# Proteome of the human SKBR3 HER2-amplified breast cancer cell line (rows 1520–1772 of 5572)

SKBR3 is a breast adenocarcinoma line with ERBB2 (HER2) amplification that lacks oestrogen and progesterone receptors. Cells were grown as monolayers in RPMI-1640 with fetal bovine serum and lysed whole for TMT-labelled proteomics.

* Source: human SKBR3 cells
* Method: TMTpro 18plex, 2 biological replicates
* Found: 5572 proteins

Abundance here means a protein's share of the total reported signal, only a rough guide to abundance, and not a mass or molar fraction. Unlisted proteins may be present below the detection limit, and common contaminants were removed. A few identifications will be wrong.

| rank | gene name | name | abundance (ppm) |
| --- | --- | --- | --- |
| 1520 | RALGAPB | Ral GTPase-activating protein subunit beta | 180 |
| 1521 | NFKB1 | Nuclear factor NF-kappa-B p105 subunit | 180 |
| 1522 | TM9SF2 | Transmembrane 9 superfamily member 2 | 180 |
| 1523 | RPP38 | Ribonuclease P protein subunit p38 | 180 |
| 1524 | MOCS3 | Adenylyltransferase and sulfurtransferase MOCS3 | 180 |
| 1525 | NDRG1 | Protein NDRG1 | 180 |
| 1526 | PIK3C2A | Phosphatidylinositol 4-phosphate 3-kinase C2 domain-containing subunit alpha | 180 |
| 1527 | PLIN3 | Perilipin-3 | 180 |
| 1528 | COG2 | Conserved oligomeric Golgi complex subunit 2 | 180 |
| 1529 | MRPS23 | Small ribosomal subunit protein mS23 | 180 |
| 1530 | MRPS7 | Small ribosomal subunit protein uS7m | 180 |
| 1531 | EIF2B3 | Translation initiation factor eIF2B subunit gamma | 180 |
| 1532 | PRPF3 | U4/U6 small nuclear ribonucleoprotein Prp3 | 180 |
| 1533 | SRP9 | Signal recognition particle 9 kDa protein | 180 |
| 1534 | GATAD2B | Transcriptional repressor p66-beta | 180 |
| 1535 | SMARCAD1 | SWI/SNF-related matrix-associated actin-dependent regulator of chromatin subfamily A containing DEAD/H box 1 | 180 |
| 1536 | RAD21 | Double-strand-break repair protein rad21 homolog | 180 |
| 1537 | ACBD5 | Acyl-CoA-binding domain-containing protein 5 | 180 |
| 1538 | UFD1 | Ubiquitin recognition factor in ER-associated degradation protein 1 | 180 |
| 1539 | NCAPD3 | Condensin-2 complex subunit D3 | 180 |
| 1540 | DHODH | Dihydroorotate dehydrogenase (quinone), mitochondrial | 180 |
| 1541 | EIF2B4 | Translation initiation factor eIF2B subunit delta | 180 |
| 1542 | XRN1 | 5'-3' exoribonuclease 1 | 180 |
| 1543 | PRDX4 | Peroxiredoxin-4 | 180 |
| 1544 | REEP5 | Receptor expression-enhancing protein 5 | 180 |
| 1545 | TMEM87A | Transmembrane protein 87A | 180 |
| 1546 | KRR1 | KRR1 small subunit processome component homolog | 180 |
| 1547 | ILK | Scaffold protein ILK | 180 |
| 1548 | SMS | Spermine synthase | 180 |
| 1549 | FIP1L1 | Pre-mRNA 3'-end-processing factor FIP1 | 180 |
| 1550 | RPL34 | Large ribosomal subunit protein eL34 | 180 |
| 1551 | CTR9 | RNA polymerase-associated protein CTR9 homolog | 180 |
| 1552 | SEC63 | Translocation protein SEC63 homolog | 180 |
| 1553 | IK | Protein Red | 180 |
| 1554 | ABCB7 | Iron-sulfur clusters transporter ABCB7, mitochondrial | 180 |
| 1555 | TAOK3 | Serine/threonine-protein kinase TAO3 | 180 |
| 1556 | DERA | Deoxyribose-phosphate aldolase | 180 |
| 1557 | HM13 | Signal peptide peptidase | 180 |
| 1558 | EED | Polycomb protein EED | 180 |
| 1559 | HACD3 | Very-long-chain (3R)-3-hydroxyacyl-CoA dehydratase 3 | 180 |
| 1560 | OSBP | Oxysterol-binding protein 1 | 180 |
| 1561 | PSMB4 | Proteasome subunit beta type-4 | 180 |
| 1562 | NEK7 | Serine/threonine-protein kinase Nek7 | 180 |
| 1563 | CSNK2A1 | Casein kinase II subunit alpha | 180 |
| 1564 | EIF3I | Eukaryotic translation initiation factor 3 subunit I | 180 |
| 1565 | TOLLIP | Toll-interacting protein | 180 |
| 1566 | TXNDC12 | Thioredoxin domain-containing protein 12 | 180 |
| 1567 | NKRF | NF-kappa-B-repressing factor | 180 |
| 1568 | MTPAP | Poly(A) RNA polymerase, mitochondrial | 180 |
| 1569 | DNAJC3 | DnaJ homolog subfamily C member 3 | 180 |
| 1570 | IDI1 | Isopentenyl-diphosphate Delta-isomerase 1 | 180 |
| 1571 | POLR1B | DNA-directed RNA polymerase I subunit RPA2 | 180 |
| 1572 | FSCN1 | Fascin | 180 |
| 1573 | TBL1XR1 | F-box-like/WD repeat-containing protein TBL1XR1 | 180 |
| 1574 | ACOT8 | Acyl-coenzyme A thioesterase 8 | 180 |
| 1575 | CPSF1 | Cleavage and polyadenylation specificity factor subunit 1 | 180 |
| 1576 | KDM3B | Lysine-specific demethylase 3B | 180 |
| 1577 | SSH3 | Protein phosphatase Slingshot homolog 3 | 180 |
| 1578 | CCDC47 | PAT complex subunit CCDC47 | 170 |
| 1579 | EXOC3 | Exocyst complex component 3 | 170 |
| 1580 | RPS6KA1 | Ribosomal protein S6 kinase alpha-1 | 170 |
| 1581 | PRPF31 | U4/U6 small nuclear ribonucleoprotein Prp31 | 170 |
| 1582 | MED23 | Mediator of RNA polymerase II transcription subunit 23 | 170 |
| 1583 | BOLA2 | BolA-like protein 2 | 170 |
| 1584 | FBXL18 | F-box/LRR-repeat protein 18 | 170 |
| 1585 | FHOD1 | FH1/FH2 domain-containing protein 1 | 170 |
| 1586 | ARL2 | ADP-ribosylation factor-like protein 2 | 170 |
| 1587 | H2AC21 | Histone H2A type 2-B | 170 |
| 1588 | MYO5B | Unconventional myosin-Vb | 170 |
| 1589 | ACSF2 | Medium-chain acyl-CoA ligase ACSF2, mitochondrial | 170 |
| 1590 | GLG1 | Golgi apparatus protein 1 | 170 |
| 1591 | NF1 | Neurofibromin | 170 |
| 1592 | FARSA | Phenylalanine--tRNA ligase alpha subunit | 170 |
| 1593 | INTS7 | Integrator complex subunit 7 | 170 |
| 1594 | ASMTL | Probable bifunctional dTTP/UTP pyrophosphatase/methyltransferase protein | 170 |
| 1595 | PRPF4 | U4/U6 small nuclear ribonucleoprotein Prp4 | 170 |
| 1596 | LTN1 | E3 ubiquitin-protein ligase listerin | 170 |
| 1597 | MAP1B | Microtubule-associated protein 1B | 170 |
| 1598 | VASP | Vasodilator-stimulated phosphoprotein | 170 |
| 1599 | PDCD6 | Programmed cell death protein 6 | 170 |
| 1600 | WFS1 | Wolframin | 170 |
| 1601 | TFIP11 | Tuftelin-interacting protein 11 | 170 |
| 1602 | CARM1 | Histone-arginine methyltransferase CARM1 | 170 |
| 1603 | PLS1 | Plastin-1 | 170 |
| 1604 | MRPL19 | Large ribosomal subunit protein bL19m | 170 |
| 1605 | PGM3 | Phosphoacetylglucosamine mutase | 170 |
| 1606 | METTL13 | eEF1A lysine and N-terminal methyltransferase | 170 |
| 1607 | CDK5RAP3 | CDK5 regulatory subunit-associated protein 3 | 170 |
| 1608 | RPL26 | Large ribosomal subunit protein uL24 | 170 |
| 1609 | THUMPD3 | tRNA (guanine(6)-N(2))-methyltransferase THUMP3 | 170 |
| 1610 | LUC7L3 | Luc7-like protein 3 | 170 |
| 1611 | FDPS | Farnesyl pyrophosphate synthase | 170 |
| 1612 | TDP1 | Tyrosyl-DNA phosphodiesterase 1 | 170 |
| 1613 | DNAJA2 | DnaJ homolog subfamily A member 2 | 170 |
| 1614 | KIF23 | Kinesin-like protein KIF23 | 170 |
| 1615 | TJP1 | Tight junction protein 1 | 170 |
| 1616 | PKN2 | Serine/threonine-protein kinase N2 | 170 |
| 1617 | AKAP13 | A-kinase anchor protein 13 | 170 |
| 1618 | FNBP1L | Formin-binding protein 1-like | 170 |
| 1619 | AVL9 | Late secretory pathway protein AVL9 homolog | 170 |
| 1620 | HTATSF1 | 17S U2 SnRNP complex component HTATSF1 | 170 |
| 1621 | DTYMK | Thymidylate kinase | 170 |
| 1622 | FCHO2 | F-BAR domain only protein 2 | 170 |
| 1623 | GBE1 | 1,4-alpha-glucan-branching enzyme | 170 |
| 1624 | CDC16 | Cell division cycle protein 16 homolog | 170 |
| 1625 | HEATR5B | HEAT repeat-containing protein 5B | 170 |
| 1626 | ARHGAP18 | Rho GTPase-activating protein 18 | 170 |
| 1627 | PADI2 | Protein-arginine deiminase type-2 | 170 |
| 1628 | FARS2 | Phenylalanine--tRNA ligase, mitochondrial | 170 |
| 1629 | CSTF3 | Cleavage stimulation factor subunit 3 | 170 |
| 1630 | FTO | Alpha-ketoglutarate-dependent dioxygenase FTO | 170 |
| 1631 | PPP4R2 | Serine/threonine-protein phosphatase 4 regulatory subunit 2 | 170 |
| 1632 | DBT | Lipoamide acyltransferase component of branched-chain alpha-keto acid dehydrogenase complex, mitochondrial | 170 |
| 1633 | YWHAG | 14-3-3 protein gamma | 170 |
| 1634 | FAR1 | Fatty acyl-CoA reductase 1 | 170 |
| 1635 | SQOR | Sulfide:quinone oxidoreductase, mitochondrial | 170 |
| 1636 | NOSIP | Nitric oxide synthase-interacting protein | 170 |
| 1637 | NAPG | Gamma-soluble NSF attachment protein | 170 |
| 1638 | COX5B | Cytochrome c oxidase subunit 5B, mitochondrial | 170 |
| 1639 | CIAPIN1 | Anamorsin | 170 |
| 1640 | CNN3 | Calponin-3 | 170 |
| 1641 | ERP29 | Endoplasmic reticulum resident protein 29 | 170 |
| 1642 | CPSF2 | Cleavage and polyadenylation specificity factor subunit 2 | 170 |
| 1643 | MEPCE | 7SK snRNA methylphosphate capping enzyme | 170 |
| 1644 | RAB18 | Ras-related protein Rab-18 | 170 |
| 1645 | SEC22B | Vesicle-trafficking protein SEC22b | 170 |
| 1646 | GLUD1 | Glutamate dehydrogenase 1, mitochondrial | 170 |
| 1647 | DNTTIP2 | Deoxynucleotidyltransferase terminal-interacting protein 2 | 170 |
| 1648 | AK3 | GTP:AMP phosphotransferase AK3, mitochondrial | 170 |
| 1649 | MTPN | Myotrophin | 170 |
| 1650 | YWHAB | 14-3-3 protein beta/alpha | 170 |
| 1651 | DHCR24 | Delta(24)-sterol reductase | 170 |
| 1652 | VIPAS39 | Spermatogenesis-defective protein 39 homolog | 170 |
| 1653 | MRPL39 | Large ribosomal subunit protein mL39 | 170 |
| 1654 | DNAJC7 | DnaJ homolog subfamily C member 7 | 170 |
| 1655 | ECE1 | Endothelin-converting enzyme 1 | 170 |
| 1656 | OTUD6B | Deubiquitinase OTUD6B | 170 |
| 1657 | SNX2 | Sorting nexin-2 | 170 |
| 1658 | HSD17B8 | (3R)-3-hydroxyacyl-CoA dehydrogenase | 170 |
| 1659 | COL12A1 | Collagen alpha-1(XII) chain | 170 |
| 1660 | DCPS | m7GpppX diphosphatase | 170 |
| 1661 | ORC3 | Origin recognition complex subunit 3 | 170 |
| 1662 | SMARCC1 | SWI/SNF complex subunit SMARCC1 | 170 |
| 1663 | CLMN | Calmin | 170 |
| 1664 | ACTR1A | Alpha-centractin | 170 |
| 1665 | NRDE2 | Nuclear exosome regulator NRDE2 | 170 |
| 1666 | MIA3 | Transport and Golgi organization protein 1 homolog | 170 |
| 1667 | UBQLN4 | Ubiquilin-4 | 170 |
| 1668 | FHIP2A | FHF complex subunit HOOK interacting protein 2A | 170 |
| 1669 | VPS26A | Vacuolar protein sorting-associated protein 26A | 170 |
| 1670 | RAB20 | Ras-related protein Rab-20 | 170 |
| 1671 | POP1 | Ribonucleases P/MRP protein subunit POP1 | 170 |
| 1672 | UBE4A | Ubiquitin conjugation factor E4 A | 170 |
| 1673 | TXNL1 | Thioredoxin-like protein 1 | 170 |
| 1674 | METTL3 | N(6)-adenosine-methyltransferase catalytic subunit METTL3 | 170 |
| 1675 | HDAC1 | Histone deacetylase 1 | 170 |
| 1676 | GLRX3 | Glutaredoxin-3 | 160 |
| 1677 | KIAA1217 | Sickle tail protein homolog | 160 |
| 1678 | HNRNPH1 | Heterogeneous nuclear ribonucleoprotein H | 160 |
| 1679 | PIK3C3 | Phosphatidylinositol 3-kinase catalytic subunit type 3 | 160 |
| 1680 | CBR3 | Carbonyl reductase [NADPH] 3 | 160 |
| 1681 | TNPO2 | Transportin-2 | 160 |
| 1682 | DDX39B | Spliceosome RNA helicase DDX39B | 160 |
| 1683 | ARHGEF7 | Rho guanine nucleotide exchange factor 7 | 160 |
| 1684 | ITPK1 | Inositol-tetrakisphosphate 1-kinase | 160 |
| 1685 | SNX3 | Sorting nexin-3 | 160 |
| 1686 | THADA | tRNA (32-2'-O)-methyltransferase regulator THADA | 160 |
| 1687 | WASL | Actin nucleation-promoting factor WASL | 160 |
| 1688 | DDI2 | Protein DDI1 homolog 2 | 160 |
| 1689 | VPS41 | Vacuolar protein sorting-associated protein 41 homolog | 160 |
| 1690 | RFC5 | Replication factor C subunit 5 | 160 |
| 1691 | HPCAL1 | Hippocalcin-like protein 1 | 160 |
| 1692 | RAB2A | Ras-related protein Rab-2A | 160 |
| 1693 | TATDN1 | Deoxyribonuclease TATDN1 | 160 |
| 1694 | NUCB2 | Nucleobindin-2 | 160 |
| 1695 | TMEM263 | Transmembrane protein 263 | 160 |
| 1696 | SNRPB | Small nuclear ribonucleoprotein-associated proteins B and B' | 160 |
| 1697 | TWF2 | Twinfilin-2 | 160 |
| 1698 | AUP1 | Lipid droplet-regulating VLDL assembly factor AUP1 | 160 |
| 1699 | OAS3 | 2'-5'-oligoadenylate synthase 3 | 160 |
| 1700 | SUN1 | SUN domain-containing protein 1 | 160 |
| 1701 | MMTAG2 | Multiple myeloma tumor-associated protein 2 | 160 |
| 1702 | RNF40 | E3 ubiquitin-protein ligase BRE1B | 160 |
| 1703 | ARHGAP17 | Rho GTPase-activating protein 17 | 160 |
| 1704 | CHD3 | Chromodomain-helicase-DNA-binding protein 3 | 160 |
| 1705 | POLR3A | DNA-directed RNA polymerase III subunit RPC1 | 160 |
| 1706 | PLCB4 | 1-phosphatidylinositol 4,5-bisphosphate phosphodiesterase beta-4 | 160 |
| 1707 | PDIA5 | Protein disulfide-isomerase A5 | 160 |
| 1708 | CBX4 | E3 SUMO-protein ligase CBX4 | 160 |
| 1709 | ACOT9 | Acyl-coenzyme A thioesterase 9, mitochondrial | 160 |
| 1710 | OSBPL8 | Oxysterol-binding protein-related protein 8 | 160 |
| 1711 | RPL31 | Large ribosomal subunit protein eL31 | 160 |
| 1712 | BID | BH3-interacting domain death agonist | 160 |
| 1713 | BAZ1A | Bromodomain adjacent to zinc finger domain protein 1A | 160 |
| 1714 | ATG7 | Ubiquitin-like modifier-activating enzyme ATG7 | 160 |
| 1715 | NUP50 | Nuclear pore complex protein Nup50 | 160 |
| 1716 | ACAT2 | Acetyl-CoA acetyltransferase, cytosolic | 160 |
| 1717 | PPFIA1 | Liprin-alpha-1 | 160 |
| 1718 | ARPC4 | Actin-related protein 2/3 complex subunit 4 | 160 |
| 1719 | MAGOH | Protein mago nashi homolog | 160 |
| 1720 | MPHOSPH10 | U3 small nucleolar ribonucleoprotein protein MPP10 | 160 |
| 1721 | BLVRB | Flavin reductase (NADPH) | 160 |
| 1722 | THOC1 | THO complex subunit 1 | 160 |
| 1723 | ITGB4 | Integrin beta-4 | 160 |
| 1724 | SLIRP | SRA stem-loop-interacting RNA-binding protein, mitochondrial | 160 |
| 1725 | UBE3B | Ubiquitin-protein ligase E3B | 160 |
| 1726 | SDSL | Serine dehydratase-like | 160 |
| 1727 | TOE1 | Target of EGR1 protein 1 | 160 |
| 1728 | RNASEH2B | Ribonuclease H2 subunit B | 160 |
| 1729 | ARFIP2 | Arfaptin-2 | 160 |
| 1730 | MYCBP2 | E3 ubiquitin-protein ligase MYCBP2 | 160 |
| 1731 | MTMR6 | Phosphatidylinositol-3,5-bisphosphate 3-phosphatase MTMR6 | 160 |
| 1732 | PRKAG1 | 5'-AMP-activated protein kinase subunit gamma-1 | 160 |
| 1733 | FAM114A2 | Protein FAM114A2 | 160 |
| 1734 | EIF4A2 | Eukaryotic initiation factor 4A-II | 160 |
| 1735 | MRPL12 | Large ribosomal subunit protein bL12m | 160 |
| 1736 | MCAT | Malonyl-CoA-acyl carrier protein transacylase, mitochondrial | 160 |
| 1737 | ZMYM4 | Zinc finger MYM-type protein 4 | 160 |
| 1738 | FERMT2 | Fermitin family homolog 2 | 160 |
| 1739 | STUB1 | E3 ubiquitin-protein ligase CHIP | 160 |
| 1740 | RTF2 | Replication termination factor 2 | 160 |
| 1741 | MAT2B | Methionine adenosyltransferase 2 subunit beta | 160 |
| 1742 | GLYATL2 | Glycine N-acyltransferase-like protein 2 | 160 |
| 1743 | DNAJC2 | DnaJ homolog subfamily C member 2 | 160 |
| 1744 | VPS13A | Intermembrane lipid transfer protein VPS13A | 160 |
| 1745 | DDX56 | Probable ATP-dependent RNA helicase DDX56 | 160 |
| 1746 | XPNPEP1 | Xaa-Pro aminopeptidase 1 | 160 |
| 1747 | JPT2 | Jupiter microtubule associated homolog 2 | 160 |
| 1748 | LAMP1 | Lysosome-associated membrane glycoprotein 1 | 160 |
| 1749 | NFKB2 | Nuclear factor NF-kappa-B p100 subunit | 160 |
| 1750 | TMBIM6 | Bax inhibitor 1 | 160 |
| 1751 | DBN1 | Drebrin | 160 |
| 1752 | NUTF2 | Nuclear transport factor 2 | 160 |
| 1753 | NSDHL | Sterol-4-alpha-carboxylate 3-dehydrogenase, decarboxylating | 160 |
| 1754 | LRRFIP1 | Leucine-rich repeat flightless-interacting protein 1 | 160 |
| 1755 | ATP5PB | ATP synthase peripheral stalk subunit b, mitochondrial | 160 |
| 1756 | ACSL4 | Long-chain-fatty-acid--CoA ligase 4 | 160 |
| 1757 | COPE | Coatomer subunit epsilon | 160 |
| 1758 | CKB | Creatine kinase B-type | 160 |
| 1759 | PLRG1 | Pleiotropic regulator 1 | 160 |
| 1760 | GMPPB | Mannose-1-phosphate guanylyltransferase catalytic subunit beta | 160 |
| 1761 | LRRC57 | Leucine-rich repeat-containing protein 57 | 160 |
| 1762 | RPL35A | Large ribosomal subunit protein eL33 | 160 |
| 1763 | PFDN5 | Prefoldin subunit 5 | 160 |
| 1764 | DAG1 | Dystroglycan 1 | 160 |
| 1765 | GTF3C2 | General transcription factor 3C polypeptide 2 | 160 |
| 1766 | LUC7L2 | Putative RNA-binding protein Luc7-like 2 | 160 |
| 1767 | EIF1AX | Eukaryotic translation initiation factor 1A, X-chromosomal | 160 |
| 1768 | PPP6R2 | Serine/threonine-protein phosphatase 6 regulatory subunit 2 | 160 |
| 1769 | TRMT6 | tRNA (adenine(58)-N(1))-methyltransferase non-catalytic subunit TRM6 | 160 |
| 1770 | ANXA3 | Annexin A3 | 160 |
| 1771 | PMS2 | Mismatch repair endonuclease PMS2 | 160 |
| 1772 | ARPC5 | Actin-related protein 2/3 complex subunit 5 | 160 |